# CUE3 RQC trigger complex subunit CUE3 in Saccharomyces cerevisiae

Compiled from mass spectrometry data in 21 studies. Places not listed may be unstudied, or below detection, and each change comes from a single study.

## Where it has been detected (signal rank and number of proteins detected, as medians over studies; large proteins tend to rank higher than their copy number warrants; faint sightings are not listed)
- cultured cells	no. 2000 of 3800 (17 studies, middle half 1800 to 2500)

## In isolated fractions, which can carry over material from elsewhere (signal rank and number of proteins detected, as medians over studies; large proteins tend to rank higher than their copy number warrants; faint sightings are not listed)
- cultured cells, soluble fraction	no. 520 of 2100 (1 study)

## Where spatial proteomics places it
- cytosol	yeast cells

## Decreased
- nitrogen limitation (C/N 50) vs carbon limitation — Saccharomyces cerevisiae chemostat cultures at dilution rate 0.2 per hour — 1.4× (n=2)
- desiccated and rehydrated soluble fraction vs total lysate — clarified lysate of Saccharomyces cerevisiae BY4742 cells from log-phase culture — 1.7× (n=3)
- ethanol vs glucose as carbon source, wild type — Saccharomyces cerevisiae cells — 1.8× (n=4)

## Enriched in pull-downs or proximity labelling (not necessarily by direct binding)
- telomeric DNA bait vs control DNA bait pull-down — pull-downs with DNA baits from soluble protein extracts of wild-type Saccharomyces cerevisiae cells — 17× (n=4)
- telomeric DNA bait vs control DNA bait pull-down — pull-downs with DNA baits from soluble protein extracts of telomerase-negative (tlc1) Saccharomyces cerevisiae cells at senescence — 3× (n=4)